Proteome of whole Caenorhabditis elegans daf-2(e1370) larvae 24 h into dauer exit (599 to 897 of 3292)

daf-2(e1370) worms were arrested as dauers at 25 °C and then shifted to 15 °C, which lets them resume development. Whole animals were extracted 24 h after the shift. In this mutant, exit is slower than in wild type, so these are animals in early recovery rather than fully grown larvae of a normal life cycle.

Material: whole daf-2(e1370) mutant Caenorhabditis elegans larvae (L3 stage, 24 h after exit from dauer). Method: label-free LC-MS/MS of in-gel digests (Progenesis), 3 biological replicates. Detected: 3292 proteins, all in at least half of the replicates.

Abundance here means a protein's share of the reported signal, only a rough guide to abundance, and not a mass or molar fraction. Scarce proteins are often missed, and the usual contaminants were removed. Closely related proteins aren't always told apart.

* Probable 26S proteasome regulatory subunit 4 (rpt-2); 190 ppm
* Importin subunit alpha-3 (ima-3); 190 ppm
* IFT (Chlamydomonas IntraFlagellar Transport) homolog (ift-74); 190 ppm, found in 2 of 3
* Guanine nucleotide-binding protein subunit beta-1 (gpb-1); 190 ppm
* Glycerol-3-phosphate dehydrogenase (gpdh-2); 190 ppm
* DeHydrogenases, Short chain (dhs-12); 190 ppm
* Probable 3-hydroxyisobutyrate dehydrogenase, mitochondrial (B0250.5); 190 ppm
* HAlF transporter (PGP related) (haf-9); 190 ppm
* Proteasome Beta Subunit (pbs-7); 190 ppm
* Proteasome subunit beta type-3 (pbs-3); 190 ppm
* Cytochrome c oxidase subunit 4 (CELE_W09C5.8); 190 ppm
* Long chain fatty acid elongase 1 (elo-1); 190 ppm
* Protein phosphatase ppm-1.A (ppm-1.A); 190 ppm
* Probable 3-ketoacyl-CoA thiolase (hadb-1); 190 ppm
* Tryptophanyl(W) Amino-acyl tRNA Synthetase (wars-1); 190 ppm
* Peptidyl-prolyl cis-trans isomerase (fkb-3); 190 ppm
* Troponin T (mup-2); 190 ppm
* Proteasome subunit alpha type-2 (pas-2); 190 ppm
* Beta-G spectrin (unc-70); 190 ppm
* Glutathione S-transferase omega (C02D5.4); 180 ppm
* Fatty Acid CoA Synthetase family (acs-13); 180 ppm
* Inactive angiotensin-converting enzyme-related protein (acn-1); 180 ppm
* Serine/threonine-protein phosphatase 2A catalytic subunit (let-92); 180 ppm
* cGMP-dependent protein kinase (egl-4); 180 ppm
* Eukaryotic translation initiation factor 6 (eif-6); 180 ppm
* Proteasome subunit beta type (pbs-1); 180 ppm
* Probable NADH dehydrogenase [ubiquinone] 1 alpha subcomplex subunit 12 (ndua-12); 180 ppm
* Leucine-rich PPR motif-containing protein, mitochondrial (mma-1); 180 ppm
* Pyrroline-5-carboxylate reductase (CELE_M153.1); 180 ppm
* CaLponIn-liKe proteins (clik-1); 180 ppm
* Probable NADH dehydrogenase [ubiquinone] iron-sulfur protein 7, mitochondrial (nduf-7); 180 ppm
* Probable methionine synthase (metr-1); 180 ppm
* YTochrome B (cytb-5.2); 180 ppm
* Peptidase M20 dimerisation domain-containing protein (CELE_Y71H2AM.11); 180 ppm
* Neuronal calcium sensor 2 (ncs-2); 170 ppm
* COLlagen (col-117); 170 ppm
* Homogentisate 1,2-dioxygenase (hgo-1); 170 ppm
* Galectin (lec-4); 170 ppm
* ATPase inhibitor mai-2, mitochondrial (mai-2); 170 ppm
* HMG box domain-containing protein (hmg-1.1); 170 ppm
* ALdehyde deHydrogenase (alh-6); 170 ppm
* Probable very-long-chain enoyl-CoA reductase art-1 (art-1); 170 ppm
* ATPase family AAA domain-containing protein 3 (atad-3); 170 ppm
* Nuclear Pore complex Protein (npp-12); 170 ppm
* Fatty Acid CoA Synthetase family (acs-14); 170 ppm
* AFG3-like protein spg-7 (spg-7); 170 ppm
* Heterogeneous nuclear ribonucleoprotein A1 (hrpa-1); 170 ppm
* Sodium/potassium-transporting ATPase subunit beta-1 (nkb-1); 170 ppm
* Cytochrome c oxidase subunit 4 (CELE_F36A2.7); 170 ppm
* SaPosin-like Protein family (spp-5); 170 ppm
* Uncharacterized protein (AC3.5); 170 ppm
* Small COPII coat GTPase SAR1 (sar-1); 170 ppm
* Probable NADH dehydrogenase [ubiquinone] 1 alpha subcomplex subunit 5 (ndua-5); 170 ppm
* Tyrosine--tRNA ligase (yars-1); 170 ppm
* Proteasome subunit beta type-2 (pbs-4); 170 ppm
* Ras-related protein Rab-2 (unc-108); 170 ppm
* DeHydrogenases, Short chain (dhs-6); 170 ppm
* Prefoldin subunit 2 (pfd-2); 170 ppm
* Alcohol dehydrogenase class-3 (adh-5); 170 ppm
* ABC transporter, class F (abcf-1); 170 ppm
* Moesin/ezrin/radixin homolog 1 (erm-1); 170 ppm
* Calponin homology domain-containing protein (chdp-1); 170 ppm
* ACid Phosphatase family (acp-6); 170 ppm
* Hydroxyacid-oxoacid transhydrogenase, mitochondrial (hphd-1); 170 ppm
* Peptidase C1A papain C-terminal domain-containing protein (CELE_F57F5.1); 170 ppm
* Heat Shock Protein (hsp-75); 160 ppm
* Adenine phosphoribosyltransferase (aprt-1); 160 ppm
* Proteasome subunit beta type-1 (pbs-6); 160 ppm
* Methylmalonyl-CoA Epimerase (mce-1); 160 ppm
* MYG1 protein C27H6.8 (C27H6.8); 160 ppm
* Alpha-actinin, sarcomeric (atn-1); 160 ppm
* Glycogen [starch] synthase (gsy-1); 160 ppm
* Peptidyl-prolyl cis-trans isomerase 1 (cyn-1); 160 ppm
* Dynamin (dyn-1); 160 ppm
* HAlF transporter (PGP related) (haf-4); 160 ppm
* Dolichyl-diphosphooligosaccharide--protein glycosyltransferase subunit stt-3 (stt-3); 160 ppm
* Probable glycerol-3-phosphate dehydrogenase, mitochondrial (gpdh-3); 160 ppm
* Quinoid DihydroPteridine Reductase (qdpr-1); 160 ppm
* Ubiquitin-conjugating enzyme E2 2 (let-70); 160 ppm
* Serine--pyruvate aminotransferase (agxt-1); 160 ppm
* K+/Cl-Cotransporter (kcc-2); 160 ppm
* Serine/threonine-protein phosphatase PP1-beta (gsp-2); 160 ppm
* Ubiquitin carboxyl-terminal hydrolase (math-33); 160 ppm
* NEPrilysin metallopeptidase family (nep-22); 150 ppm
* Probable NADH dehydrogenase [ubiquinone] iron-sulfur protein 2, mitochondrial (gas-1); 150 ppm
* Acetoacetyl-CoA synthetase (sur-5); 150 ppm
* Phosphatidylethanolamine-binding protein homolog F40A3.3 (F40A3.3); 150 ppm, found in 2 of 3
* ATP-dependent RNA helicase laf-1 (laf-1); 150 ppm
* Glutaredoxin-1 (glrx-10); 150 ppm
* Vacuolar protein sorting-associated protein 13 (CELE_T08G11.1); 150 ppm
* Cathepsin B-like cysteine proteinase 4 (cpr-4); 150 ppm
* Glycylpeptide N-tetradecanoyltransferase (nmt-1); 150 ppm
* ATLastiN (Endoplasmic reticulum GTPase) related (atln-1); 150 ppm
* Probable methylcrotonoyl-CoA carboxylase beta chain, mitochondrial (mccc-2); 150 ppm
* UNC-45 (unc-45); 150 ppm
* Superoxide dismutase [Mn] 1, mitochondrial (sod-2); 150 ppm
* Ubiquitin carboxyl-terminal hydrolase (usp-5); 150 ppm
* protein-disulfide reductase (C32D5.8); 150 ppm
* CathePsin Z (cpz-2); 150 ppm
* CRAL-TRIO domain-containing protein (C11H1.9); 150 ppm
* Fungal lipase-type domain-containing protein (CELE_T21H3.1); 150 ppm
* Complex I-B14.7 (B0491.5); 150 ppm
* tRNA (cytosine(34)-C(5))-methyltransferase (CELE_Y48G8AL.5); 150 ppm
* Calpain clp-1 (clp-1); 150 ppm
* Signal peptidase complex subunit 3 (spcs-3); 150 ppm
* Elongation Factor TU family (eftu-2); 150 ppm
* DNaJ domain (Prokaryotic heat shock protein) (dnj-29); 150 ppm
* DUF1513 domain-containing protein (CELE_K09E2.3); 150 ppm
* Fatty acid-binding protein homolog 7 (lbp-7); 150 ppm
* Catalase-2 (ctl-1); 150 ppm
* Probable 2-oxoadipate dehydrogenase complex component E1 homolog (ogdh-2); 150 ppm
* Ribosomal RNA-processing protein 12-like conserved domain-containing protein (CELE_Y46E12BL.2); 140 ppm
* Methyltransferase FkbM domain-containing protein (CELE_ZK1025.3); 140 ppm
* Fatty acid-binding protein homolog 5 (lbp-5); 140 ppm
* Zinc finger protein ztf-7 (ztf-7); 140 ppm
* Coatomer subunit epsilon (cope-1); 140 ppm
* NADH-cytochrome b5 reductase (hpo-19); 140 ppm
* Glutathione S-Transferase (gst-26); 140 ppm
* dTDP-D-glucose 4,6-dehydratase (CELE_F53B1.4); 140 ppm
* GrpE protein homolog, mitochondrial (C34C12.8); 140 ppm
* Pre-mRNA-processing factor 19 (prp-19); 140 ppm
* High Incidence of Males (Increased X chromosome loss) (him-4); 140 ppm
* ASpartyl Protease (asp-13); 140 ppm
* mannose-6-phosphate isomerase (C05C8.7); 140 ppm
* N-terminal acetyltransferase B complex subunit NAA25 homolog (cra-1); 140 ppm
* Protein F37C4.5 (CELE_ZK1055.7); 140 ppm
* Tryptophan 2,3-dioxygenase (tdo-2); 140 ppm
* NADH Ubiquinone Oxidoreductase (nuo-1); 140 ppm
* Secreted protein (CELE_F59B1.2); 140 ppm
* INOsitol-3-phosphate Synthase (inos-1); 140 ppm
* Eukaryotic translation initiation factor 3 subunit F (eif-3.F); 140 ppm
* NADH dehydrogenase [ubiquinone] 1 beta subcomplex subunit 7 (ndub-7); 140 ppm
* Ras-like GTP-binding protein rhoA (rho-1); 140 ppm
* Orotate phosphoribosyltransferase (R12E2.11); 140 ppm
* Microtubule-associated protein homolog maph-1.1 (maph-1.1); 140 ppm
* Probable coatomer subunit delta (copd-1); 140 ppm
* RNA-binding protein RO60 (rop-1); 140 ppm
* Probable NADH dehydrogenase [ubiquinone] flavoprotein 2, mitochondrial (nduv-2); 140 ppm
* Inosine-5'-monophosphate dehydrogenase (T22D1.3); 140 ppm
* Carnitine Palmitoyl Transferase (cpt-2); 140 ppm
* Galectin (lec-10); 140 ppm
* Glutaredoxin 3 (glrx-3); 140 ppm
* Mitochondrial import receptor subunit TOM22 homolog (tomm-22); 140 ppm
* Peptidyl-prolyl cis-trans isomerase 6 (cyn-6); 130 ppm
* Lipoamide acyltransferase component of branched-chain alpha-keto acid dehydrogenase complex, mitochondrial (dbt-1); 130 ppm
* TuBulin, Alpha (tba-4); 130 ppm
* 2-hydroxyacyl-CoA lyase 2 (T26C12.1); 130 ppm
* NADH dehydrogenase [ubiquinone] 1 alpha subcomplex subunit 7 (CELE_F45H10.3); 130 ppm
* Golgi apparatus protein 1 homolog (F14E5.2); 130 ppm
* Enoyl-CoA Hydratase (ech-4); 130 ppm
* COLlagen (col-167); 130 ppm
* Vacuolar H ATPase (vha-16); 130 ppm
* Dehydrogenase/reductase SDR family member 4 (dhrs-4); 130 ppm
* NADH dehydrogenase [ubiquinone] 1 subunit C2 (CELE_Y71H2AM.4); 130 ppm
* Probable prefoldin subunit 5 (pfd-5); 130 ppm
* RAB family (rab-5); 130 ppm
* Probable phosphoribosylformylglycinamidine synthase (pfas-1); 130 ppm
* Electron transfer flavoprotein-ubiquinone oxidoreductase, mitochondrial (let-721); 130 ppm
* KASH (Klarsicht/ANC-1/Syne Homology) Domain Protein (CELE_Y67H2A.5); 130 ppm
* Thioredoxin domain-containing protein (CELE_Y55F3AR.2); 130 ppm
* Probable ATP synthase subunit g 1, mitochondrial (asg-1); 130 ppm
* Cytosolic purine 5'-nucleotidase (CELE_Y71H10B.1); 130 ppm
* Eukaryotic translation initiation factor 5A (iff-1); 130 ppm
* Prolyl 4-hydroxylase subunit alpha-2 (phy-2); 130 ppm
* NADH dehydrogenase [ubiquinone] 1 beta subcomplex subunit 11, mitochondrial (CELE_F42G8.10); 130 ppm
* Eukaryotic translation initiation factor 4E-2 (ife-2); 130 ppm
* Lipid Binding Protein (lbp-3); 130 ppm
* Actin-2 (act-2); 130 ppm
* CaDmium Responsive (cdr-2); 130 ppm
* protein-disulfide reductase (CELE_R05H5.3); 130 ppm
* Putative H/ACA ribonucleoprotein complex subunit 4 (dkc-1); 130 ppm
* Developmentally-regulated GTP-binding protein 1 (CELE_T28D6.6); 130 ppm
* Protein transport protein Sec61 subunit gamma (sec-61.G); 130 ppm
* Signal recognition particle subunit SRP68 (srpa-68); 130 ppm
* Protein mago nashi homolog (mag-1); 130 ppm
* FIP (Fungus-Induced Protein) Related (fipr-21); 130 ppm
* DNaJ domain (Prokaryotic heat shock protein) (dnj-12); 120 ppm
* Plant Late Embryo Abundant (LEA) related (lea-1); 120 ppm
* Hypoxia up-regulated protein 1 (CELE_T24H7.2); 120 ppm
* adenosine deaminase (C06G3.5); 120 ppm
* Ubiquitin-conjugating enzyme E2 variant 1 (uev-1); 120 ppm
* Proteasome Regulatory Particle, Non-ATPase-like (rpn-5); 120 ppm, found in 2 of 3
* RNA-binding protein rnp-4 (rnp-4); 120 ppm
* Major sperm protein (vpr-1); 120 ppm
* ATP-dependent RNA helicase cgh-1 (cgh-1); 120 ppm
* Papilin (mlt-11); 120 ppm
* Sphingosine-1-phosphate lyase (spl-1); 120 ppm
* Uncharacterized protein ZK1073.1 (ZK1073.1); 120 ppm
* Elongation factor Ts, mitochondrial (tsfm-1); 120 ppm
* 3-hydroxyisobutyryl-CoA hydrolase, mitochondrial (CELE_F09F7.4); 120 ppm
* NADH dehydrogenase [ubiquinone] 1 alpha subcomplex subunit 8 (CELE_Y54F10AM.5); 120 ppm
* NADH dehydrogenase [ubiquinone] 1 beta subcomplex subunit 3 (C18E9.4); 120 ppm
* Calnexin (cnx-1); 120 ppm
* Phenylalanine-4-hydroxylase (pah-1); 120 ppm
* Co-chaperone protein daf-41 (daf-41); 120 ppm
* Mitochondrial Associated RiBonuclease homolog (marb-1); 120 ppm
* Guanine nucleotide-binding protein-like 3 homolog (nst-1); 120 ppm
* EMC Endoplasmic Membrane protein Complex (Yeast EMC) homolog (emc-1); 120 ppm
* HEAT repeat-containing protein 1 homolog (toe-1); 120 ppm
* Thioredoxin domain-containing protein 17 (CELE_Y71H2AR.1); 120 ppm
* Leucine aminopeptidase 1 (lap-1); 120 ppm
* Heat shock protein Hsp-12.2 (hsp-12.2); 120 ppm
* Proteasome activator complex subunit 4 (C14C10.5); 120 ppm
* CDGSH Iron Sulfur Domain protein homolog (cisd-3.2); 120 ppm
* IMportin Beta family (imb-1); 120 ppm
* Inositol monophosphatase ttx-7 (ttx-7); 120 ppm
* Acyl-coenzyme A oxidase acox-1.1 (acox-1.1); 120 ppm
* Fatty acid-binding protein homolog 2 (lbp-2); 120 ppm
* Paralysed Arrest at Two-fold (pat-10); 120 ppm
* ABC transporter, class F (abcf-3); 120 ppm
* 26S rRNA (cytosine-C(5))-methyltransferase nsun-1 (nsun-1); 120 ppm
* DeHydrogenases, Short chain (CELE_Y47G6A.22); 120 ppm
* GYF domain-containing protein gyf-1 (gyf-1); 110 ppm
* Small ubiquitin-related modifier (smo-1); 110 ppm
* EXPOrtin (Nuclear export receptor) (xpo-1); 110 ppm
* Prion-like (glutamine/asparagine-rich) domain bearing protein pqn-59 (pqn-59); 110 ppm
* Ubiquitin carboxyl-terminal hydrolase 14 (usp-14); 110 ppm
* Acyl-CoA-binding protein homolog 3 (acbp-3); 110 ppm
* UBiquitin Conjugating enzyme (ubc-20); 110 ppm
* Mitochondrial import receptor subunit TOM40 homolog (tomm-40); 110 ppm
* NADH:flavin oxidoreductase/NADH oxidase N-terminal domain-containing protein (CELE_F17A9.4); 110 ppm
* Protein sleepless (C15H9.9); 110 ppm
* Probable GMP synthase [glutamine-hydrolyzing] (gmps-1); 110 ppm
* VWFA domain-containing protein (CELE_R193.2); 110 ppm
* TAil-Anchored Protein (CELE_M05D6.6); 110 ppm
* Acyl CoA DeHydrogenase (acdh-1); 110 ppm
* Pyridoxal-dependent decarboxylase domain-containing protein 1 (C14H10.3); 110 ppm
* Eukaryotic Initiation Factor (eif-1); 110 ppm
* Acid Alpha Glucosidase Relate (aagr-2); 110 ppm
* Dynein light chain 1, cytoplasmic (dlc-1); 110 ppm
* MICOS complex subunit MIC27 (moma-1); 110 ppm
* Cytochrome c oxidase subunit 6A, mitochondrial (cox-6A); 110 ppm
* Disease resistance R13L4/SHOC-2-like LRR domain-containing protein (CELE_F56A8.3); 110 ppm
* UDP-glucose 6-dehydrogenase (sqv-4); 110 ppm
* Heterogeneous nuclear ribonucleoprotein K homolog (hrpk-1); 110 ppm
* 26S proteasome non-ATPase regulatory subunit 14 (rpn-11); 110 ppm
* SKN-1 Dependent Zygotic transcript (sdz-24); 110 ppm
* NADH dehydrogenase [ubiquinone] 1 beta subcomplex subunit 6 (CELE_ZK809.3); 110 ppm
* Polyadenylate-binding protein (pab-2); 110 ppm
* Dipeptidyl Peptidase Four (IV) family (dpf-4); 110 ppm
* TspO/MBR family protein (C41G7.9); 110 ppm
* ATP synthase subunit epsilon, mitochondrial (hpo-18); 110 ppm
* Non-muscle MYosin (nmy-1); 110 ppm
* MBF (Multiprotein bridging factor) transcriptional coactivator (mbf-1); 110 ppm
* Phosphatidylethanolamine-binding protein (CELE_Y69E1A.5); 110 ppm
* Downstream Of DAF-16 (Regulated by DAF-16) (dod-19); 110 ppm
* Methionine aminopeptidase 2 (map-2); 100 ppm
* GOLD domain-containing protein (CELE_Y60A3A.9); 100 ppm
* Glutathione S-Transferase (gst-13); 100 ppm
* IsoValeryl-CoA Dehydrogenase (ivd-1); 100 ppm
* TransThyretin-Related family domain (ttr-41); 100 ppm
* ATP synthase mitochondrial F1 complex assembly factor 2 (CELE_Y116A8C.27); 100 ppm
* Proteasome subunit beta type (pbs-2); 100 ppm
* Uncharacterized protein K12H4.5 (K12H4.5); 100 ppm
* Branched-chain-amino-acid aminotransferase, cytosolic (bcat-1); 100 ppm
* NADP-dependent oxidoreductase domain-containing protein (CELE_F53F1.2); 100 ppm
* Ribosomal L1 domain-containing protein (CELE_F53F4.11); 100 ppm
* Trifunctional purine biosynthetic protein adenosine-3 (CELE_F38B6.4); 100 ppm
* 1,4-alpha-glucan branching enzyme (CELE_T04A8.7); 100 ppm, found in 2 of 3
* Mitochondrial import receptor subunit TOM20 homolog (tomm-20); 100 ppm
* Ubiquitin-conjugating enzyme E2 13 (ubc-13); 100 ppm
* Uncharacterized protein (CELE_E02D9.1); 100 ppm
* Endoplasmic reticulum transmembrane protein (4D656); 100 ppm
* Probable phosphomannomutase (F52B11.2); 100 ppm
* Ribonucleoside-diphosphate reductase large subunit (rnr-1); 100 ppm
* RAB family (rab-7); 100 ppm
* Enhancer of EfL-1 mutant phenotype (eel-1); 100 ppm
* DeHydrogenases, Short chain (dhs-25); 100 ppm
* Cysteine PRotease related (cpr-6); 100 ppm
* V-type proton ATPase 116 kDa subunit a 2 (vha-5); 100 ppm
* Malic enzyme (men-1); 100 ppm, found in 2 of 3
* NADH dehydrogenase [ubiquinone] 1 beta subcomplex subunit 8, mitochondrial (CELE_Y51H1A.3); 100 ppm
* Protein dhs-3 (dhs-3); 100 ppm
* Putative endoplasmic reticulum metallopeptidase 1-A (B0495.7); 100 ppm
* Dimethylaniline monooxygenase (fmo-4); 99 ppm, found in 2 of 3
* DeHydrogenases, Short chain (C30G12.2); 99 ppm
* Regulator of microtubule dynamics protein 1 (CELE_F33H2.6); 99 ppm
* Protein unc-87 (unc-87); 99 ppm
* Single-stranded DNA-binding protein, mitochondrial (mtss-1); 98 ppm
* Uncharacterized protein (mlt-8); 98 ppm
* Histone H2B 1 (his-11); 98 ppm
* Anamorsin homolog (T20B12.7); 98 ppm
* Cysteine synthase 3 (cysl-3); 98 ppm
* GDP-mannose 4,6 dehydratase 1 (bre-1); 98 ppm
* Fatty Acid CoA Synthetase family (acs-4); 97 ppm
* Nematode Kynurenine AminoTransferase (nkat-3); 97 ppm
* Protein tfg-1 (tfg-1); 97 ppm
* Tumorous Enhancer of Glp-1(Gf) (teg-4); 97 ppm
* Actin-interacting protein 1 (unc-78); 97 ppm
* Aspergillus NUclear Division related (nud-1); 97 ppm
* Probable glutaryl-CoA dehydrogenase, mitochondrial (F54D5.7); 96 ppm
* TransThyretin-Related family domain (ttr-18); 96 ppm
* L-threonine 3-dehydrogenase, mitochondrial (CELE_F08F3.4); 96 ppm
* Uridine and thymidine phosphorylase (upp-1); 96 ppm
* TropoNin T (tnt-2); 96 ppm
* RuvB-like 2 (ruvb-2); 95 ppm
* Putative 6-phosphogluconolactonase (Y57G11C.3); 95 ppm
* Lon protease homolog, mitochondrial (lonp-1/top-3A); 95 ppm
* UV excision repair protein RAD23 (rad-23); 95 ppm